# Rattus norvegicus Cryl1 – Lambda-crystallin homolog

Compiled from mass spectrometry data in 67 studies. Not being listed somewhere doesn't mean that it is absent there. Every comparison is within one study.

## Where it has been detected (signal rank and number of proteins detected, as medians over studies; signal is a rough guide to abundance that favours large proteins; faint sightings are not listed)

- kidney  #180 of 4000 (6 studies, 120 to 220)
- urine  #290 of 1900 (1 study)
- kidney tubules  #510 of 5900 (1 study)
- PC12 cells  #620 of 3600 (3 studies, 340 to 2100)
- left ventricle  #870 of 5400 (1 study)
- right ventricle  #910 of 5300 (1 study)
- ovary  #680 of 2400 (1 study)
- glomerulus  #1200 of 6200 (1 study)
- cultured neuronal cells  #1200 of 6300 (1 study)
- lung  #1100 of 5100 (3 studies, 900 to 1400)
- nucleus accumbens  #1300 of 5900 (2 studies, 1200 to 1500)
- cochlea  #770 of 2000 (1 study)
- cerebral cortex  #1100 of 3900 (1 study)
- heart  #1300 of 4000 (11 studies, middle half 1100 to 1500)
- heart left ventricle  #1200 of 3300 (4 studies, 1100 to 1600)
- colon  #870 of 1800 (1 study)
- right atrium  #1600 of 5700 (1 study)
- lateral septum  #1300 of 3800 (1 study)
- left atrium  #1700 of 5600 (1 study)
- trigeminal ganglion  #1500 of 4800 (1 study)
- medial amygdala  #1600 of 4500 (1 study)
- NR8383 cells  #1800 of 6000 (1 study)
- hippocampus  #1600 of 4600 (8 studies, middle half 1400 to 1900)
- frontal cortex  #1800 of 5800 (2 studies, 1700 to 2000)
- liver  #1400 of 3100 (12 studies, middle half 1200 to 1600)
- heart ventricle  #1300 of 2100 (1 study)
- spleen  #1500 of 2600 (1 study)
- spinal cord  #2200 of 5500 (4 studies, 1400 to 2900)
- cerebellar white matter  #2200 of 4900 (1 study)
- neurointermediate lobe of pituitary  #2600 of 7400 (2 studies, 2100 to 3200)
- brain  #1900 of 3300 (5 studies, 1200 to 2300)
- neocortex  #2000 of 3300 (1 study)
- submandibular gland  #2600 of 4700 (1 study)
- thymus  #2400 of 3800 (1 study)
- testis  #2500 of 4200 (2 studies, 1800 to 3200)
- cerebellum molecular layer  #2800 of 5100 (1 study)

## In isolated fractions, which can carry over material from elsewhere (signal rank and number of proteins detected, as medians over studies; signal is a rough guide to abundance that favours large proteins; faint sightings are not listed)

- outer renal cortex, depleted of abundant proteins  #66 of 1500 (1 study)
- juxtamedullary renal cortex, depleted of abundant proteins  #73 of 1500 (1 study)
- cultured neuronal cells, culture medium  #290 of 2900 (1 study)
- PC12 cells, culture medium  #550 of 1900 (1 study)

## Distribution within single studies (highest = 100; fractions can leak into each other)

- left ventricle 100, right ventricle 88, right atrium 41, left atrium 28
- kidney 100, lung 12, heart 8, liver 6, down to testis 2
- kidney 100, lung 9, skeletal muscle 2, testis 2

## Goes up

- Rbm20 knockout vs wild type — ventricular heart tissue of 3-week-old rats — 1.8× (n=8)
- 7-day myotubes vs undifferentiated myoblasts — membrane-enriched fraction of rat L6 myoblast cell line differentiated into myotubes — 1.9× (n=3)
- low-dose disulfiram vs control diet — liver of adult male Sprague-Dawley rats fed a standard diet — 2.9× (n=8)
- high-dose disulfiram vs control diet — liver of adult male Sprague-Dawley rats fed a standard diet — 3.7× (n=8)

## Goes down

- angiotumoroid (tumor cells plus microvascular fragments) vs microvascular fragment spheroid — angiotumoroids of primary rat breast tumor cells co-cultured with adipose-derived microvascular fragments in low-attachment culture vs spheroids of rat adipose-derived microvascular fragments grown in low-attachment culture — 2.3× (n=4)
- bile acid diet (1% w/w, 10 days) vs control diet — colonic epithelial cells isolated from male Wistar Munich rats — 1.6× (n=5)

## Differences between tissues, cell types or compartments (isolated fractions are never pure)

- kidney vs lung — Rattus norvegicus — 9.2× higher (n=8, technical repeats)
- kidney vs liver — Rattus norvegicus — 7.4× higher (n=3)
- tubules vs glomeruli, after ex vivo perifusion — Rattus norvegicus — 3.1× higher (n=3)
- left atrium vs left ventricle — heart tissue of rats — 3.1× lower (n=3)
- lung vs kidney — Rattus norvegicus — 12× lower (n=4)
- right atrium vs right ventricle — heart tissue of rats — 2.1× lower (n=3)
- leg muscle vs kidney — Rattus norvegicus — 43× lower (n=4)
- testis vs liver, both fresh frozen — Rattus norvegicus — 1.7× lower (n=4)
- testis vs kidney — Rattus norvegicus — 49× lower (n=4)
- testis vs liver — Rattus norvegicus — quantified only in liver (n=3)